Ints2 (BRCA1 interacting helicase 1) in Rattus norvegicus [A0A096MJ28]

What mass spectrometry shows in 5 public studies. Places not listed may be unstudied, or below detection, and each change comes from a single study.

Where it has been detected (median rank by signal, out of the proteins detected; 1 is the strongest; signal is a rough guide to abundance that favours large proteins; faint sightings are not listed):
R28 cells — no. 2200 of 4200 (1 study)
INS-1E cells — no. 3800 of 10000 (1 study)
prostate — no. 2700 of 3900 (1 study)
heart primordium — no. 3900 of 7200 (1 study)
NR8383 cells — no. 3700 of 6000 (1 study)
primitive heart tube — no. 4400 of 7100 (1 study)

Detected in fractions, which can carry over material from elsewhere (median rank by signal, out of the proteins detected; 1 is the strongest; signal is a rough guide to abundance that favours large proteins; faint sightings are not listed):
INS-1E cells, nucleus — no. 1400 of 9300 (1 study)

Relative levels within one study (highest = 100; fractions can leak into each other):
fractions of INS-1E cells: nucleus 100, membranes 38, whole 18, cytoplasm 4

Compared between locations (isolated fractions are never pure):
cytoplasm vs total lysate — Rattus norvegicus INS-1E cells — 6.3x lower (n=3)
membrane fraction vs total lysate — Rattus norvegicus INS-1E cells — 1.6x higher (n=3)
nucleus vs total lysate — Rattus norvegicus INS-1E cells — 5x higher (n=3)